**Proteome of human HEK293T cells expressing SARS-CoV-2 Nsp1 (1 to 218 of 5246)**

HEK293T cells were transfected with a codon-optimised, V5-tagged SARS-CoV-2 Nsp1 gene. Nsp1 is the first protein cleaved from the viral replicase polyprotein. It binds the small ribosomal subunit and blocks the mRNA entry channel, which suppresses host protein synthesis, including that of innate immune factors. Whole cells were lysed and proteins were quantified by label-free mass spectrometry.

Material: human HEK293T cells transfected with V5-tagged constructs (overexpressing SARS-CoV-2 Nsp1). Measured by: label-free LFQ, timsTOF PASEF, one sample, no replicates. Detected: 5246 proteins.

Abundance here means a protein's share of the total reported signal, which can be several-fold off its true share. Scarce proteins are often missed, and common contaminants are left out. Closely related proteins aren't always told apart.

- H2AC11/H2AC14/H2AJ/… – Histone H2A type 1 [P0C0S8]: 1.3%
- H3-3A/H3-4 – Histone H3.3 [P84243]: 1.3%
- H2BC13/H2BC9/H2BC15/… – Histone H2B type 1-L [Q99880]: 0.72%
- H1-2/H1-4/H1-3/… – Histone H1.2 [P16403]: 0.62%
- H4C1 – Histone H4 [P62805]: 0.61%
- ACTG1 – Actin, cytoplasmic 2 [P63261]: 0.58%
- HSPD1 – 60 kDa heat shock protein, mitochondrial [P10809]: 0.57%
- NPM1 – Nucleophosmin [P06748]: 0.52%
- GAPDH – Glyceraldehyde-3-phosphate dehydrogenase [P04406]: 0.5%
- HSPA1A/HSPA1B – Heat shock 70 kDa protein 1A [P0DMV8]: 0.44%
- H3-7 – Histone H3-7 [Q5TEC6]: 0.43%
- ACTA1/ACTC1/ACTA2/… – Actin, alpha skeletal muscle [P68133]: 0.39%
- HSPA8 – Heat shock cognate 71 kDa protein [P11142]: 0.39%
- TUBB4B – Tubulin beta-4B chain [P68371]: 0.39%
- HSP90AA1 – Heat shock protein HSP 90-alpha [P07900]: 0.38%
- CFL1 – Cofilin-1 [P23528]: 0.37%
- SOD1 – Superoxide dismutase [Cu-Zn] [P00441]: 0.34%
- H2AZ2/H2AZ1 – Histone H2A.V [Q71UI9]: 0.33%
- PPIA – Peptidyl-prolyl cis-trans isomerase A [P62937]: 0.33%
- EEF1A1/EEF1A1P5 – Elongation factor 1-alpha 1 [P68104]: 0.33%
- HSP90AB1 – Heat shock protein HSP 90-beta [P08238]: 0.32%
- ENO1 – Alpha-enolase [P06733]: 0.3%
- PTBP1 – Polypyrimidine tract-binding protein 1 [P26599]: 0.29%
- MDH2 – Malate dehydrogenase, mitochondrial [P40926]: 0.28%
- TCP1 – T-complex protein 1 subunit alpha [P17987]: 0.28%
- HNRNPH1 – Heterogeneous nuclear ribonucleoprotein H [P31943]: 0.27%
- HMGB1/HMGB1P1 – High mobility group protein B1 [P09429]: 0.27%
- DLD – Dihydrolipoyl dehydrogenase, mitochondrial [P09622]: 0.27%
- RPLP0 – Large ribosomal subunit protein uL10 [P05388]: 0.27%
- HNRNPA2B1 – Heterogeneous nuclear ribonucleoproteins A2/B1 [P22626]: 0.25%
- HNRNPK – Heterogeneous nuclear ribonucleoprotein K [P61978]: 0.25%
- HNRNPU – Heterogeneous nuclear ribonucleoprotein U [Q00839]: 0.25%
- RPL6 – Large ribosomal subunit protein eL6 [Q02878]: 0.25%
- XRCC6 – X-ray repair cross-complementing protein 6 [P12956]: 0.24%
- LDHB – L-lactate dehydrogenase B chain [P07195]: 0.24%
- AHCY – Adenosylhomocysteinase [P23526]: 0.24%
- TPI1 – Triosephosphate isomerase [P60174]: 0.23%
- NME2 – Nucleoside diphosphate kinase B [P22392]: 0.23%
- EIF5A/EIF5AL1/EIF5A2 – Eukaryotic translation initiation factor 5A-1 [P63241]: 0.23%
- CKB – Creatine kinase B-type [P12277]: 0.23%
- PRDX6 – Peroxiredoxin-6 [P30041]: 0.23%
- MATR3 – Matrin-3 [P43243]: 0.22%
- STIP1 – Stress-induced-phosphoprotein 1 [P31948]: 0.22%
- H2BC3/H2BC21/H2BC17/… – Histone H2B type 1-B [P33778]: 0.22%
- RPLP2 – Large ribosomal subunit protein P2 [P05387]: 0.22%
- HNRNPF – Heterogeneous nuclear ribonucleoprotein F [P52597]: 0.21%
- EEF1G – Elongation factor 1-gamma [P26641]: 0.21%
- TAGLN2 – Transgelin-2 [P37802]: 0.21%
- RPS27A/UBC/UBB – Ubiquitin-ribosomal protein eS31 fusion protein [P62979]: 0.21%
- EEF2 – Elongation factor 2 [P13639]: 0.21%
- SNRPD1 – Small nuclear ribonucleoprotein Sm D1 [P62314]: 0.2%
- TXN – Thioredoxin [P10599]: 0.2%
- VIM – Vimentin [P08670]: 0.2%
- CCT3 – T-complex protein 1 subunit gamma [P49368]: 0.2%
- FASN – Fatty acid synthase [P49327]: 0.2%
- CALR – Calreticulin [P27797]: 0.19%
- RPS5 – Small ribosomal subunit protein uS7 [P46782]: 0.19%
- YWHAE – 14-3-3 protein epsilon [P62258]: 0.19%
- NAP1L1 – Nucleosome assembly protein 1-like 1 [P55209]: 0.19%
- ATP5F1B – ATP synthase F(1) complex subunit beta, mitochondrial [P06576]: 0.19%
- SLC25A5 – ADP/ATP translocase 2 [P05141]: 0.19%
- RPS13 – Small ribosomal subunit protein uS15 [P62277]: 0.19%
- PABPC1 – Polyadenylate-binding protein 1 [P11940]: 0.19%
- PRDX1 – Peroxiredoxin-1 [Q06830]: 0.18%
- LDHA – L-lactate dehydrogenase A chain [P00338]: 0.18%
- RPL8 – Large ribosomal subunit protein uL2 [P62917]: 0.18%
- RPL5 – Large ribosomal subunit protein uL18 [P46777]: 0.18%
- HSPH1 – Heat shock protein 105 kDa [Q92598]: 0.18%
- ALYREF – THO complex subunit 4 [Q86V81]: 0.17%
- ALDOA – Fructose-bisphosphate aldolase A [P04075]: 0.17%
- RPS12 – Small ribosomal subunit protein eS12 [P25398]: 0.17%
- UBA1 – Ubiquitin-like modifier-activating enzyme 1 [P22314]: 0.17%
- PKM – Pyruvate kinase PKM [P14618]: 0.17%
- PHGDH – D-3-phosphoglycerate dehydrogenase [O43175]: 0.17%
- DDX5 – Probable ATP-dependent RNA helicase DDX5 [P17844]: 0.16%
- MIF – Macrophage migration inhibitory factor [P14174]: 0.16%
- SNRPD2 – Small nuclear ribonucleoprotein Sm D2 [P62316]: 0.16%
- DDX39B – Spliceosome RNA helicase DDX39B [Q13838]: 0.16%
- VCL – Vinculin [P18206]: 0.16%
- GSPT2 – Eukaryotic peptide chain release factor GTP-binding subunit ERF3B [Q8IYD1]: 0.16%
- RPL4 – Large ribosomal subunit protein uL4 [P36578]: 0.16%
- RPLP1 – Large ribosomal subunit protein P1 [P05386]: 0.16%
- HNRNPC – Heterogeneous nuclear ribonucleoproteins C1/C2 [P07910]: 0.16%
- CCT2 – T-complex protein 1 subunit beta [P78371]: 0.16%
- TUBA1B – Tubulin alpha-1B chain [P68363]: 0.16%
- AHSA1 – Activator of 90 kDa heat shock protein ATPase homolog 1 [O95433]: 0.16%
- DDX17 – Probable ATP-dependent RNA helicase DDX17 [Q92841]: 0.16%
- HNRNPL – Heterogeneous nuclear ribonucleoprotein L [P14866]: 0.15%
- ILF3 – Interleukin enhancer-binding factor 3 [Q12906]: 0.15%
- HMGB2 – High mobility group protein B2 [P26583]: 0.15%
- HNRNPM – Heterogeneous nuclear ribonucleoprotein M [P52272]: 0.15%
- KPNB1 – Importin subunit beta-1 [Q14974]: 0.15%
- IMPDH2 – Inosine-5'-monophosphate dehydrogenase 2 [P12268]: 0.15%
- ASNS – Asparagine synthetase [glutamine-hydrolyzing] [P08243]: 0.14%
- DPYSL5 – Dihydropyrimidinase-related protein 5 [Q9BPU6]: 0.14%
- MYL6 – Myosin light polypeptide 6 [P60660]: 0.14%
- EIF4A1 – Eukaryotic initiation factor 4A-I [P60842]: 0.14%
- ACTN4 – Alpha-actinin-4 [O43707]: 0.14%
- LUC7L2 – Putative RNA-binding protein Luc7-like 2 [Q9Y383]: 0.14%
- CANX – Calnexin [P27824]: 0.14%
- NASP – Nuclear autoantigenic sperm protein [P49321]: 0.14%
- NME1 – Nucleoside diphosphate kinase A [P15531]: 0.14%
- FKBP3 – Peptidyl-prolyl cis-trans isomerase FKBP3 [Q00688]: 0.14%
- RPL10A – Large ribosomal subunit protein uL1 [P62906]: 0.14%
- KHDRBS1 – KH domain-containing, RNA-binding, signal transduction-associated protein 1 [Q07666]: 0.14%
- MACROH2A1 – Core histone macro-H2A.1 [O75367]: 0.13%
- PTGES3 – Prostaglandin E synthase 3 [Q15185]: 0.13%
- HNRNPA1/HNRNPA1L2 – Heterogeneous nuclear ribonucleoprotein A1 [P09651]: 0.13%
- YWHAB – 14-3-3 protein beta/alpha [P31946]: 0.13%
- RPS27 – Small ribosomal subunit protein eS27 [P42677]: 0.13%
- PGK1 – Phosphoglycerate kinase 1 [P00558]: 0.13%
- C1QBP – Complement component 1 Q subcomponent-binding protein, mitochondrial [Q07021]: 0.13%
- PGAM1 – Phosphoglycerate mutase 1 [P18669]: 0.13%
- HSPA9 – Stress-70 protein, mitochondrial [P38646]: 0.13%
- PLS3 – Plastin-3 [P13797]: 0.13%
- COPA – Coatomer subunit alpha [P53621]: 0.12%
- RPS3A – Small ribosomal subunit protein eS1 [P61247]: 0.12%
- CCT6A – T-complex protein 1 subunit zeta [P40227]: 0.12%
- CCT5 – T-complex protein 1 subunit epsilon [P48643]: 0.12%
- RPL3 – Large ribosomal subunit protein uL3 [P39023]: 0.12%
- ATAD2B – ATPase family AAA domain-containing protein 2B [Q9ULI0]: 0.12%
- XRCC5 – X-ray repair cross-complementing protein 5 [P13010]: 0.12%
- PRPS1 – Ribose-phosphate pyrophosphokinase 1 [P60891]: 0.12%
- HNRNPD – Heterogeneous nuclear ribonucleoprotein D0 [Q14103]: 0.12%
- ACTR3 – Actin-related protein 3 [P61158]: 0.12%
- CCT4 – T-complex protein 1 subunit delta [P50991]: 0.12%
- SFPQ – Splicing factor, proline- and glutamine-rich [P23246]: 0.12%
- NCL – Nucleolin [P19338]: 0.12%
- RPL15 – Large ribosomal subunit protein eL15 [P61313]: 0.12%
- CAP1 – Adenylyl cyclase-associated protein 1 [Q01518]: 0.12%
- TUBB8/TUBB8B – Tubulin beta-8 chain [Q3ZCM7]: 0.12%
- HSP90B1 – Endoplasmin [P14625]: 0.12%
- GLO1 – Lactoylglutathione lyase [Q04760]: 0.12%
- TPT1 – Translationally-controlled tumor protein [P13693]: 0.12%
- YARS1 – Tyrosine--tRNA ligase, cytoplasmic [P54577]: 0.12%
- RPS2 – Small ribosomal subunit protein uS5 [P15880]: 0.12%
- PHB1 – Prohibitin 1 [P35232]: 0.12%
- LRRC59 – Leucine-rich repeat-containing protein 59 [Q96AG4]: 0.11%
- TUBB – Tubulin beta chain [P07437]: 0.11%
- EEF1B2 – Elongation factor 1-beta [P24534]: 0.11%
- RPL27 – Large ribosomal subunit protein eL27 [P61353]: 0.11%
- SND1 – Staphylococcal nuclease domain-containing protein 1 [Q7KZF4]: 0.11%
- PRDX2 – Peroxiredoxin-2 [P32119]: 0.11%
- MT-CO2 – Cytochrome c oxidase subunit 2 [P00403]: 0.11%
- SERBP1 – SERPINE1 mRNA-binding protein 1 [Q8NC51]: 0.11%
- PDIA6 – Protein disulfide-isomerase A6 [Q15084]: 0.11%
- SET/SETSIP – Protein SET [Q01105]: 0.11%
- LRPPRC – Leucine-rich PPR motif-containing protein, mitochondrial [P42704]: 0.11%
- IPO5 – Importin-5 [O00410]: 0.11%
- PRDX4 – Peroxiredoxin-4 [Q13162]: 0.11%
- RPS20 – Small ribosomal subunit protein uS10 [P60866]: 0.11%
- APEX1 – DNA repair nuclease/redox regulator APEX1 [P27695]: 0.11%
- EIF4A3 – Eukaryotic initiation factor 4A-III [P38919]: 0.11%
- HADH – Hydroxyacyl-coenzyme A dehydrogenase, mitochondrial [Q16836]: 0.1%
- KPNA2 – Importin subunit alpha-1 [P52292]: 0.1%
- P4HB – Protein disulfide-isomerase [P07237]: 0.1%
- YWHAZ – 14-3-3 protein zeta/delta [P63104]: 0.1%
- DHX9 – ATP-dependent RNA helicase A [Q08211]: 0.1%
- DDX21 – Nucleolar RNA helicase 2 [Q9NR30]: 0.1%
- EIF3I – Eukaryotic translation initiation factor 3 subunit I [Q13347]: 0.1%
- GANAB – Neutral alpha-glucosidase AB [Q14697]: 0.1%
- VCP – Transitional endoplasmic reticulum ATPase [P55072]: 0.1%
- PRPF19 – Pre-mRNA-processing factor 19 [Q9UMS4]: 0.1%
- LMNB1 – Lamin-B1 [P20700]: 0.1%
- ACAT1 – Acetyl-CoA acetyltransferase, mitochondrial [P24752]: 0.1%
- MYH9 – Myosin-9 [P35579]: 0.1%
- HNRNPA3 – Heterogeneous nuclear ribonucleoprotein A3 [P51991]: 0.098%
- CCT8 – T-complex protein 1 subunit theta [P50990]: 0.098%
- SLIRP – SRA stem-loop-interacting RNA-binding protein, mitochondrial [Q9GZT3]: 0.098%
- CLTC – Clathrin heavy chain 1 [Q00610]: 0.096%
- UCHL1 – Ubiquitin carboxyl-terminal hydrolase isozyme L1 [P09936]: 0.096%
- ACLY – ATP-citrate synthase [P53396]: 0.096%
- ATP1A1 – Sodium/potassium-transporting ATPase subunit alpha-1 [P05023]: 0.096%
- CRKL – Crk-like protein [P46109]: 0.095%
- RPS29 – Small ribosomal subunit protein uS14 [P62273]: 0.095%
- PSMA7/PSMA8 – Proteasome subunit alpha type-7 [O14818]: 0.095%
- BSG – Basigin [P35613]: 0.094%
- DDX3X – ATP-dependent RNA helicase DDX3X [O00571]: 0.094%
- OLA1 – Obg-like ATPase 1 [Q9NTK5]: 0.094%
- RPL32 – Large ribosomal subunit protein eL32 [P62910]: 0.094%
- ABRACL – Costars family protein ABRACL [Q9P1F3]: 0.092%
- ST13/ST13P4/ST13P5 – Hsc70-interacting protein [P50502]: 0.092%
- PARP1 – Poly [ADP-ribose] polymerase 1 [P09874]: 0.092%
- YWHAQ – 14-3-3 protein theta [P27348]: 0.091%
- SRSF1 – Serine/arginine-rich splicing factor 1 [Q07955]: 0.09%
- EIF3M – Eukaryotic translation initiation factor 3 subunit M [Q7L2H7]: 0.09%
- HSPA5 – Endoplasmic reticulum chaperone BiP [P11021]: 0.089%
- ATIC – Bifunctional purine biosynthesis protein ATIC [P31939]: 0.089%
- CSE1L – Exportin-2 [P55060]: 0.088%
- RCC2 – Protein RCC2 [Q9P258]: 0.088%
- CS – Citrate synthase, mitochondrial [O75390]: 0.088%
- GSTP1 – Glutathione S-transferase P [P09211]: 0.088%
- STRAP – Serine-threonine kinase receptor-associated protein [Q9Y3F4]: 0.087%
- HPRT1 – Hypoxanthine-guanine phosphoribosyltransferase [P00492]: 0.086%
- GDI2 – Rab GDP dissociation inhibitor beta [P50395]: 0.086%
- ANXA6 – Annexin A6 [P08133]: 0.085%
- PSMB5 – Proteasome subunit beta type-5 [P28074]: 0.085%
- XPO1 – Exportin-1 [O14980]: 0.085%
- GTPBP4 – GTP-binding protein 4 [Q9BZE4]: 0.084%
- TUFM – Elongation factor Tu, mitochondrial [P49411]: 0.084%
- CBX3 – Chromobox protein homolog 3 [Q13185]: 0.083%
- PDIA4 – Protein disulfide-isomerase A4 [P13667]: 0.083%
- RPS18 – Small ribosomal subunit protein uS13 [P62269]: 0.083%
- RPL17 – Large ribosomal subunit protein uL22 [P18621]: 0.082%
- RPN1 – Dolichyl-diphosphooligosaccharide--protein glycosyltransferase subunit 1 [P04843]: 0.082%
- GPI – Glucose-6-phosphate isomerase [P06744]: 0.082%
- ESD – S-formylglutathione hydrolase [P10768]: 0.082%
- GSTM2 – Glutathione S-transferase Mu 2 [P28161]: 0.082%
- MTHFD1 – C-1-tetrahydrofolate synthase, cytoplasmic [P11586]: 0.082%
- SSR4 – Translocon-associated protein subunit delta [P51571]: 0.081%
- CCT7 – T-complex protein 1 subunit eta [Q99832]: 0.081%
- HSPA4 – Heat shock 70 kDa protein 4 [P34932]: 0.081%
- CDC42 – Cell division control protein 42 homolog [P60953]: 0.08%
- SPTAN1 – Spectrin alpha chain, non-erythrocytic 1 [Q13813]: 0.08%
- AGK – Acylglycerol kinase, mitochondrial [Q53H12]: 0.08%
- PDIA3 – Protein disulfide-isomerase A3 [P30101]: 0.079%
- PDCD5 – Programmed cell death protein 5 [O14737]: 0.079%
- NOLC1 – Nucleolar and coiled-body phosphoprotein 1 [Q14978]: 0.079%

The most abundant proteins are histones, actin, nucleophosmin, chaperones, glycolytic enzymes, ribosomal proteins and hnRNPs, the usual profile of a proliferating human cell line. Because Nsp1 mainly suppresses new synthesis, long-lived abundant proteins would be expected to change little over the span of a transient transfection.